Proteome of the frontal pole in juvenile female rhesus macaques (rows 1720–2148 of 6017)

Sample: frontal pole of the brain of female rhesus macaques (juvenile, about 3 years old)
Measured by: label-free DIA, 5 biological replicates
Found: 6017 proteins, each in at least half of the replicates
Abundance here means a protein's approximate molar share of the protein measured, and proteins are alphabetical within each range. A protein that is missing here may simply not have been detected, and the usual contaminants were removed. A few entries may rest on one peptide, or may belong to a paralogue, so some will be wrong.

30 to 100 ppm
gene_or_accession,description
A0A1D5Q1W7,
A0A1D5Q5J0,
A0A1D5Q5K9,
A0A1D5Q5U2,
A0A1D5Q622,
A0A1D5Q6A8,
A0A1D5Q7S0,
A0A1D5Q7X4,
A0A1D5Q807,
A0A1D5Q9P4,
A0A1D5QD51,
A0A1D5QDL8,
A0A1D5QDY6,
A0A1D5QF29,
A0A1D5QFG0,
A0A1D5QFW7,
A0A1D5QHE4,
A0A1D5QPG0,
A0A1D5QSY6,
A0A1D5QZ96,
A0A1D5R1H6,
A0A1D5R267,
A0A1D5R2C0,
A0A1D5R848,
A0A1D5R894,
A0A1D5R913,
A0A1D5R9F9,
A0A1D5RK09,
AASDHPPT,L-aminoadipate-semialdehyde dehydrogenase-phosphopantetheinyl transferase
ABHD16A,Phosphatidylserine lipase ABHD16A
ACBD7,Acyl-CoA-binding domain-containing protein 7
ACSL3,long-chain-fatty-acid--CoA ligase
ADK,Adenosine kinase
AGFG1,Arf-GAP domain and FG repeat-containing protein 1
AGPAT5,1-acyl-sn-glycerol-3-phosphate acyltransferase epsilon
AGRN,Agrin
AK3,Adenylate kinase 3
ANKMY2,Ankyrin repeat and MYND domain-containing protein 2
ARL15,ADP-ribosylation factor-like protein 15
ARRB1,Beta-arrestin-1
ASAP1,"ArfGAP with SH3 domain, ankyrin repeat and PH domain 1"
ATAT1,Alpha-tubulin N-acetyltransferase 1
BCAS3,BCAS3 microtubule associated cell migration factor
BCLAF1,BCL2 associated transcription factor 1
BTF3L4,Transcription factor BTF3
C2orf55,Uncharacterized protein C2orf55
C7orf44,Cytochrome c oxidase assembly factor 1 homolog
CALB2,Calretinin
CAMKK1,calcium/calmodulin-dependent protein kinase
CAPN2,Calpain-2 catalytic subunit
CCDC92,Coiled-coil domain containing 92
CCNY,Cyclin Y
CD38,ADP-ribosyl cyclase/cyclic ADP-ribose hydrolase 1
CD99L2,CD99 antigen-like protein 2
CDC42BPB,Serine/threonine-protein kinase MRCK beta
CDV3,Protein CDV3 homolog isoform b
CENPVL3,Centromere protein V like 3
CEPT1,Choline/ethanolaminephosphotransferase 1
CHMP2A,Charged multivesicular body protein 2A
CHMP5,Charged multivesicular body protein 5
CHP1,Calcineurin like EF-hand protein 1
CLEC16A,C-type lectin domain containing 16A
CLSTN1,Beta-catenin-interacting protein 1
CMBL,Carboxymethylenebutenolidase homolog
COASY,Bifunctional coenzyme A synthase
COPS6,COP9 signalosome complex subunit 6
COQ3,"Ubiquinone biosynthesis O-methyltransferase, mitochondrial"
COQ6,"Ubiquinone biosynthesis monooxygenase COQ6, mitochondrial"
CORO7,Coronin
CRKL,Crk-like protein
CRTAC1,Cartilage acidic protein 1
CSE1L,Exportin-2
CSNK1E,non-specific serine/threonine protein kinase
CSPG5,Chondroitin sulfate proteoglycan 5
CTNNA3,Catenin alpha-3
CUL5,"Acetyl-CoA acetyltransferase, mitochondrial"
CYRIA,CYFIP related Rac1 interactor A
CZIB,CXXC motif containing zinc binding protein
DBT,Dihydrolipoamide acetyltransferase component of pyruvate dehydrogenase complex
DDAH2,"DDAH family member 2, ADMA-independent"
DDX6,Probable ATP-dependent RNA helicase DDX6
DHRS11,Dehydrogenase/reductase SDR family member 11
DYNLL1,Dynein light chain
EEF1D,Elongation factor 1-delta
EGK_01687,40S ribosomal protein S25
EGK_01867,Laminin subunit gamma-1
EGK_06936,Centrosomal protein of 164 kDa
EGK_10489,Cytochrome c oxidase subunit 6B1
EGK_10696,IRG-type G domain-containing protein
EGK_10871,U1 small nuclear ribonucleoprotein 70 kDa
EGK_12449,"DnaJ homolog subfamily A member 3, mitochondrial"
EGK_12823,Ubiquinone biosynthesis protein
EGK_14008,Mitochondrial-processing peptidase subunit beta
EGK_15358,SAM domain-containing protein
EGK_15656,Large ribosomal subunit protein uL6
EGK_16177,Fibrinogen gamma chain
EGK_16822,HIT domain-containing protein
EGK_17077,U7 snRNA-associated Sm-like protein LSm11
EGK_19765,small monomeric GTPase
EIF2S3,protein-synthesizing GTPase
ENDOD1,Endonuclease domain containing 1
EPHA4,receptor protein-tyrosine kinase
EPN3,Epsin 3
ERI3,ERI1 exoribonuclease 3
ERO1A,ERO1-like protein alpha
F6QN17,
F6UGL5,
F6VSH3,
F6WMF8,
F6ZD52,
F7ADC4,
F7ARG4,
F7CM14,
F7D0N2,
F7D7L3,Ig-like domain-containing protein
F7DKI5,
F7GF27,
F7GVM8,
F7GWL3,Adenylate kinase active site lid domain-containing protein
F7GX08,
F7GYP6,
F7H455,
F7HC54,
F7HJF7,
F7HQL2,
FLNA,Filamin A
FMR1,Fragile X messenger ribonucleoprotein 1
G7MVQ3,
GFM1,"Elongation factor G, mitochondrial"
GFRA2,GDNF family receptor alpha-2
GLRX3,Glutaredoxin-3
GMPPB,Mannose-1-phosphate guanylyltransferase catalytic subunit beta
GNG10,Guanine nucleotide-binding protein subunit gamma
GNG13,Guanine nucleotide-binding protein subunit gamma
GRIA1,Glutamate receptor
GRIN2B,Glutamate receptor
GRIPAP1,GRIP1 associated protein 1
GSTK1,Glutathione S-transferase kappa
H9FSK7,
H9G2J7,
H9H2V9,Ig-like domain-containing protein
HABP2,Factor VII-activating protease
HMGCL,"Hydroxymethylglutaryl-CoA lyase, mitochondrial"
HSBP1,Heat shock factor-binding protein 1
HSDL1,Inactive hydroxysteroid dehydrogenase-like protein 1
IAH1,Isoamyl acetate-hydrolyzing esterase 1 homolog
INPP4A,Inositol polyphosphate-4-phosphatase type I A
ISCA2,"Iron-sulfur cluster assembly 2 homolog, mitochondrial"
JPH4,Junctophilin
KALRN,Kalirin
KARS,Lysine--tRNA ligase
KCNMA1,Calcium-activated potassium channel subunit alpha-1
KCNQ2,Potassium voltage-gated channel subfamily KQT member 2 isoform b
KHDRBS3,"KH RNA binding domain containing, signal transduction associated 3"
LHPP,Phospholysine phosphohistidine inorganic pyrophosphate phosphatase
LMNB1,Lamin B1
LSM7,U6 snRNA-associated Sm-like protein LSm7
LTA4H,Leukotriene A(4) hydrolase
LYPLA1,Acyl-protein thioesterase 1
LYSMD2,LysM and putative peptidoglycan-binding domain-containing protein 2
MACROD2,Mono-ADP ribosylhydrolase 2
MAP2K2,Dual specificity mitogen-activated protein kinase kinase 2
MAPK8IP3,C-Jun-amino-terminal kinase-interacting protein 3
MESD,LRP chaperone MESD
MIEN1,Migration and invasion enhancer 1
MINK1,non-specific serine/threonine protein kinase
MTCL3,MTCL family member 3
MTFR1L,Mitochondrial fission regulator
MTSS1L,MTSS1-like protein
MYH14,Myosin heavy chain 14
NDRG1,N-myc downstream regulated 1
NDUFAF4,NADH dehydrogenase [ubiquinone] 1 alpha subcomplex assembly factor 4
NDUFV3,NADH:ubiquinone oxidoreductase subunit V3
NIF3L1,NIF3-like protein 1
NME3,Nucleoside diphosphate kinase
NOVA1,NOVA alternative splicing regulator 1
NPTXR,Neuronal pentraxin receptor
NUDT21,Cleavage and polyadenylation specificity factor subunit 5
OPA3,Optic atrophy 3 protein isoform b
OSGEP,N(6)-L-threonylcarbamoyladenine synthase
OXSR1,Serine/threonine-protein kinase OSR1
PALM2AKAP2,PALM2 and AKAP2 fusion
PCCA,"Propionyl-CoA carboxylase alpha chain, mitochondrial"
PDK2,Protein-serine/threonine kinase
PDK3,Protein-serine/threonine kinase
PEX5L,PEX5-related protein
PGAP1,GPI inositol-deacylase
PIP4K2A,Phosphatidylinositol 5-phosphate 4-kinase type-2 alpha
PLS3,Plastin-3
PMPCA,Mitochondrial-processing peptidase subunit alpha
PMPCB,Mitochondrial-processing peptidase subunit beta
PPM1E,Protein phosphatase 1E
PPP1CC,Serine/threonine-protein phosphatase
PPP1R1B,Protein phosphatase 1 regulatory subunit 1B
PPP1R9A,Neurabin-1
PPT1,Palmitoyl-protein thioesterase 1
PRICKLE1,REST/NRSF-interacting LIM domain protein 1
PRKACA,cAMP-dependent protein kinase catalytic subunit alpha
PRPF19,Pre-mRNA-processing factor 19
PRPS2,Ribose-phosphate pyrophosphokinase 2
PRR36,Proline rich 36
PSMB3,Proteasome subunit beta
PSMD13,26S proteasome non-ATPase regulatory subunit 13
RAB8A,small monomeric GTPase
RABIF,Guanine nucleotide exchange factor MSS4
RAP1GAP,RAP1 GTPase activating protein
RARS1,"Arginine--tRNA ligase, cytoplasmic"
RCN2,Reticulocalbin-3
RIMBP2,RIMS-binding protein 2
RIMS1,Regulating synaptic membrane exocytosis 1
RINT1,RAD50-interacting protein 1
RRAS2,RAS related 2
RTN4RL2,Reticulon-4 receptor-like 2
S100A13,Protein S100-A13
SAFB,Scaffold attachment factor B1 isoform 3
SCD5,Stearoyl-CoA desaturase 5
SCG3,Secretogranin-3
SCO1,"Protein SCO1 homolog, mitochondrial"
SEC23A,Protein transport protein SEC23
SEC31A,Protein transport protein Sec31A
SEMA5A,Semaphorin-5A
SERPINB1,Leukocyte elastase inhibitor
SLC1A4,Amino acid transporter
SLC25A1,"Tricarboxylate transport protein, mitochondrial"
SLC7A11,Cystine/glutamate transporter
SNAP29,Synaptosomal-associated protein 29
SNRPA1,Small nuclear ribonucleoprotein polypeptide A'
SNX5,Sorting nexin
SPR,Sepiapterin reductase
SRC,Tyrosine-protein kinase
SRPK2,SRSF protein kinase 2
SSB,La ribonucleoprotein
SSR1,Translocon-associated protein subunit alpha
STAM,Signal transducing adapter molecule 1
STK39,non-specific serine/threonine protein kinase
STXBP6,Syntaxin-binding protein 6
SV2C,Synaptic vesicle glycoprotein 2C
TAGLN,Transgelin
TARDBP,TAR DNA-binding protein 43
TBC1D10B,TBC1 domain family member 10B
TMEM11,Transmembrane protein 11
TMEM126A,Transmembrane protein 126A
TMEM160,Transmembrane protein 160
TMOD1,Tropomodulin-1
TMPO,Thymopoietin
TRAPPC3,Trafficking protein particle complex subunit
TTC7B,Tetratricopeptide repeat protein 7B
TWF2,Twinfilin actin binding protein 2
UBE2Z,Ubiquitin-conjugating enzyme E2 Z
USP7,Ubiquitin carboxyl-terminal hydrolase 7
VAMP5,Vesicle-associated membrane protein 5
VPS51,Vacuolar protein sorting-associated protein 51 homolog
WBP2,WW domain binding protein 2
WDR13,WD repeat-containing protein 13
WDR47,WD repeat-containing protein 47 isoform 3
WDR48,WD repeat-containing protein 48
XPO1,Exportin-1
XPO7,Exportin-7
YKT6,Synaptobrevin homolog YKT6
ZC2HC1A,Zinc finger C2HC domain-containing protein 1A

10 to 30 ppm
id,protein_name
A0A1D5Q066,
A0A1D5Q0S1,
A0A1D5Q1J8,
A0A1D5Q3G2,
A0A1D5Q5K4,
A0A1D5QB27,
A0A1D5QC71,
A0A1D5QD14,
A0A1D5QE69,
A0A1D5QKM8,
A0A1D5QQW6,
A0A1D5R3Z1,
A0A1D5R6H8,
A0A1D5R7H0,
A0A1D5R995,
A0A1D5R9B5,
A0A1D5RAT4,
A0A1D5RG16,
A0A1D5RGJ9,
A0A1D5RII2,
ACSS1,Acetyl-coenzyme A synthetase
ADHFE1,"Hydroxyacid-oxoacid transhydrogenase, mitochondrial"
ADO,2-aminoethanethiol dioxygenase
AK2,"Adenylate kinase 2, mitochondrial"
AKR7L,"Aldo-keto reductase family 7, member A2 (aflatoxin aldehyde reductase)"
ANP32B,Acidic leucine-rich nuclear phosphoprotein 32 family member
ARF6,ADP-ribosylation factor 6
ARHGAP26,Rho GTPase-activating protein 26
ATXN2L,Ataxin 2 like
BCL2L13,BCL2 like 13
BICD2,BICD cargo adaptor 2
C19orf10,UPF0556 protein C19orf10
C1H1orf146,BTB/POZ domain-containing protein 8
C6orf154,Leucine-rich repeat-containing protein 73
CACNA1E,Voltage-dependent R-type calcium channel subunit alpha
CAT,Catalase
CCDC6,Coiled-coil domain containing 6
CDKL5,Cyclin-dependent kinase-like 5
CEP41,Centrosomal protein of 41 kDa
CHMP1B,Charged multivesicular body protein 1b
CHMP2B,Charged multivesicular body protein 2B
CLPTM1,CLPTM1 regulator of GABA type A receptor forward trafficking
CNKSR2,Connector enhancer of kinase suppressor of Ras 2
COPS8,COP9 signalosome complex subunit 8
CPNE3,Copine-3
CPSF7,Cleavage and polyadenylation specificity factor subunit 7
CYLD,Ubiquitin carboxyl-terminal hydrolase CYLD
DHX15,ATP-dependent RNA helicase DHX15
DNAJA1,DnaJ homolog subfamily A member 1
DNAJC11,DnaJ heat shock protein family (Hsp40) member C11
DNAJC19,Mitochondrial import inner membrane translocase subunit TIM14
DYNLT3,Dynein light chain Tctex-type 3
EEA1,Early endosome antigen 1
EFL1,Elongation factor like GTPase 1
EFR3B,Protein EFR3 homolog B
EGK_00344,Basement membrane-specific heparan sulfate proteoglycan core protein
EGK_00864,Hyaluronan/mRNA-binding protein domain-containing protein
EGK_04091,UHRF1-binding protein 1-like protein
EGK_04544,Peptidyl-prolyl cis-trans isomerase
EGK_05989,Dr1-associated corepressor
EGK_06975,Vacuolar protein sorting-associated protein 11 homolog
EGK_07364,Stomatin
EGK_10960,Ig-like domain-containing protein
EGK_14307,Protein disulfide-isomerase
EGK_14800,High mobility group protein HMG-I/HMG-Y
EGK_18478,Chromogranin-A
EGK_21465,Large ribosomal subunit protein eL33
EIF3A,Eukaryotic translation initiation factor 3 subunit A
EIF4A3,Eukaryotic initiation factor 4A-III
EPHB1,Ephrin type-B receptor 1
ETHE1,"Persulfide dioxygenase ETHE1, mitochondrial"
F6SHW5,
F6T360,
F6TM49,
F6YW79,
F7CDQ0,
F7CKN8,
F7FEL4,
F7FM98,
F7FVD5,
F7GMK4,Ig-like domain-containing protein
F7HMJ1,
FRZB,Secreted frizzled-related protein 3
GAPDHS,Glyceraldehyde-3-phosphate dehydrogenase
GGA3,"Golgi associated, gamma adaptin ear containing, ARF binding protein 3"
GK,glycerol kinase
GMPS,GMP synthase [glutamine-hydrolyzing]
GNPDA1,Glucosamine-6-phosphate isomerase
HBQ1,Hemoglobin subunit theta 1
HCN1,Hyperpolarization activated cyclic nucleotide gated potassium channel 1
HINT3,Adenosine 5'-monophosphoramidase HINT3
HSD17B12,Very-long-chain 3-oxoacyl-CoA reductase
HYCC2,Hyccin PI4KA lipid kinase complex subunit 2
JAM3,Junctional adhesion molecule C
KDM5B,Lysine-specific demethylase 5B
KLC4,Kinesin light chain
KPNA6,Importin subunit alpha
LARS,"Leucine--tRNA ligase, cytoplasmic"
LOC705696,Eukaryotic translation initiation factor 3 subunit C
LOC719242,Large ribosomal subunit protein eL20
LSM3,U6 snRNA-associated Sm-like protein LSm3
LYPLA2,palmitoyl-protein hydrolase
Mamu-A1,A1 protein
MAP1S,Microtubule-associated protein 1S
MAP7D1,MAP7 domain-containing protein 1
ME1,Malic enzyme
MED30,Mediator of RNA polymerase II transcription subunit 30
MGST2,Microsomal glutathione S-transferase 2
MKLN1,Muskelin
MLF2,Myeloid leukemia factor 2
MYEF2,Myelin expression factor 2
NAGK,N-acetyl-D-glucosamine kinase
ND6,NADH-ubiquinone oxidoreductase chain 6
NDUFB7,NADH dehydrogenase [ubiquinone] 1 beta subcomplex subunit 7
NGEF,Ephexin-1
NID1,Nidogen-1
NPLOC4,Nuclear protein localization protein 4 homolog
OGA,Protein O-GlcNAcase
OPLAH,5-oxoprolinase
OSBPL2,Oxysterol-binding protein
PAICS,Bifunctional phosphoribosylaminoimidazole carboxylase/phosphoribosylaminoimidazole succinocarboxamide synthetase
PCDH9,Protocadherin 9
PDCD10,Programmed cell death 10
PDCD5,Programmed cell death protein 5
PDE12,"2',5'-phosphodiesterase 12"
PEX14,Peroxisomal membrane protein PEX14
PICALM,Phosphatidylinositol-binding clathrin assembly protein
PLAA,Phospholipase A-2-activating protein
PLCD1,Phosphoinositide phospholipase C
PLXNC1,Plexin C1
PPIL1,Peptidyl-prolyl cis-trans isomerase
PSMD7,26S proteasome non-ATPase regulatory subunit 7
PTGES2,Prostaglandin E synthase 2
PTGFRN,Prostaglandin F2 receptor negative regulator
PTGR2,Prostaglandin reductase 2
PTPRE,Receptor-type tyrosine-protein phosphatase
RAB3GAP1,Rab3 GTPase-activating protein catalytic subunit
RALY,RALY heteroous nuclear ribonucleoprotein
RAPGEF4,Rap guanine nucleotide exchange factor 4
RBM10,RNA binding motif protein 10
RCAN2,Calcipressin-2
RCN1,Reticulocalbin-1
RELCH,RAB11-binding protein RELCH
RGS6,Regulator of G protein signaling 6
RPL4,Large ribosomal subunit protein uL4
RPN2,Dolichyl-diphosphooligosaccharide--protein glycosyltransferase subunit 2
SHC3,SHC-transforming protein 3
SHISA7,Shisa family member 7
SIRT5,"NAD-dependent protein deacylase sirtuin-5, mitochondrial"
SLC12A2,Solute carrier family 12 member 2
SLC27A4,Arachidonate--CoA ligase
SLC2A13,Proton myo-inositol cotransporter
SMDT1,"Essential MCU regulator, mitochondrial"
SPARCL1,SPARC-like protein 1
TBCC,Tubulin-specific chaperone C
TCEAL6,Transcription elongation factor A like 6
TIPRL,TIP41-like protein
TPD52,Tumor protein D52
TSPYL4,Testis-specific Y-encoded-like protein 4
UBA2,SUMO-activating enzyme subunit 2
UBL4A,Ubiquitin like 4A
UBQLN1,Ubiquilin 1
UFC1,Ubiquitin-fold modifier-conjugating enzyme 1
UFD1,Ubiquitin recognition factor in ER associated degradation 1
UROD,Uroporphyrinogen decarboxylase
USP11,ubiquitinyl hydrolase 1
VPS13D,Vacuolar protein sorting-associated protein 13D isoform 1
WIPF2,WAS/WASL-interacting protein family member 2
ZADH2,15-oxoprostaglandin 13-reductase